## REF6 – Lysine-specific demethylase REF6 in Arabidopsis thaliana

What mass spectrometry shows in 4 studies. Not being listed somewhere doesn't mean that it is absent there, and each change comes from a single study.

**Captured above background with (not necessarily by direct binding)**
biotin-labelled streptavidin pull-downs from transgenic Arabidopsis thaliana seedlings expressing nuclear TurboID-YFP | histone H2B-TurboID pull-down vs nuclear TurboID-YFP control | 5.8× (n=3)
streptavidin pull-downs from biotin-treated Arabidopsis thaliana seedlings expressing TurboID fusions | RSB-TurboID pull-down vs YFP-TurboID control | 2.6× (n=3)
GFP-trap pull-downs from nuclei of Arabidopsis thaliana shoot tissue | AP1 pull-down vs YFP alone | 5.2× (n=3)
GFP-trap pull-downs from nuclei of Arabidopsis thaliana shoot tissue | CHR4 pull-down vs YFP alone | 7.7× (n=3)

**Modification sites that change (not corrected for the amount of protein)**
S1025 phosphorylation (Q9STM3): Arabidopsis thaliana suspension cell cultures | phosphate vs phosphate-starved | 3.4× lower (n=4)